## Polar metabolite changes in mouse distal small intestine contents after 24 h oral amoxicillin

C57BL/6 mice were given amoxicillin or vehicle in drinking water for 24 hours, and the contents of the distal small intestine, which holds the densest bacterial population of the small bowel, were analysed by HILIC LC-MS/MS. Amoxicillin kills a broad range of gut bacteria, so microbial fermentation of dietary carbohydrates is expected to decline.

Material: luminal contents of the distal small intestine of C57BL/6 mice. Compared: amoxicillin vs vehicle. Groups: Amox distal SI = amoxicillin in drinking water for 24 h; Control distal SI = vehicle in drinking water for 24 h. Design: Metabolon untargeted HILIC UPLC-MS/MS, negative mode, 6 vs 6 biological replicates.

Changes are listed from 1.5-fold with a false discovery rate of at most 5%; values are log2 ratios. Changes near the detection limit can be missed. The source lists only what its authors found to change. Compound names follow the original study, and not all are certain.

Of 105 compounds compared, 11 were higher and 34 lower in “Amox distal SI” than in “Control distal SI”.

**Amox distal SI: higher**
compound	log2_ratio	consistent_replicates
Stachyose	+3.6	6/6
Galactosylglycerol	+3.5	6/6
N-Glycolylneuraminic acid	+2.3	6/6
Mannitol or Sorbitol	+2.0	6/6
Caffeic acid sulfate	+1.7	6/6
Pentonic acid (tentative)	+1.6	6/6
Galactonic acid	+1.5	6/6
Ascorbic acid 2-sulfate	+1.4	6/6
Ribonic acid	+1.3	6/6
Arabonic acid or Xylonic acid	+1.3	6/6
Pyruvic acid	+1.1	5/6

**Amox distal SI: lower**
compound	log2_ratio	consistent_replicates
Hypoxanthine	-3.9	6/6
2,3-Dihydroxyisovaleric acid	-3.4	6/6
N-Carbamoylaspartic acid	-3.3	6/6
3,5-Dihydroxyphenylpropionic acid	-3.2	6/6
chiro-Inositol	-3.1	6/6
Glucose	-3.0	6/6
Sedoheptulose	-2.7	6/6
Lactic acid	-2.5	6/6
N-Acetylglucosamine 1-phosphate	-2.4	6/6
2,3-Dihydroxy-2-methylbutyric acid	-2.4	6/6
Succinic acid	-2.3	6/6
Glucose 6-phosphate	-2.2	6/6
2-Hydroxyisovaleric acid	-2.2	6/6
2,6-Dihydroxybenzoic acid	-2.2	6/6
Pantoic acid	-2.1	6/6
Fumaric acid	-2.1	6/6
3-Hydroxyisobutyric acid	-1.9	6/6
N-Acetylglutamine	-1.9	6/6
N-Acetylalanine	-1.8	6/6
3-Hydroxybutyric acid	-1.8	6/6
Glyceric acid	-1.7	6/6
Linoleoyl ethanolamide	-1.6	6/6
2-Hydroxybutyric acid or 2-Hydroxyisobutyric acid	-1.6	6/6
2-Hydroxy-4-(methylthio)butanoic acid	-1.5	6/6
3,4-Dihydroxybutyric acid	-1.5	6/6
Phenylpyruvic acid	-1.5	6/6
myo-Inositol	-1.3	6/6
2R,3R-Dihydroxybutyric acid	-1.2	5/6
2-Hydroxyadipic acid	-0.9	6/6
Fructose	-0.9	6/6
Ethylmalonic acid	-0.8	6/6
6-Oxopiperidine-2-carboxylic acid	-0.7	6/6
Glutaric acid	-0.7	6/6
Dihydroorotic acid	-0.6	6/6

Undigested plant oligosaccharides and glycolipid fragments such as stachyose and galactosylglycerol accumulate strongly, as does mannitol or sorbitol, consistent with reduced bacterial fermentation. Fermentation end products including lactic and succinic acid fall, alongside hypoxanthine and glucose.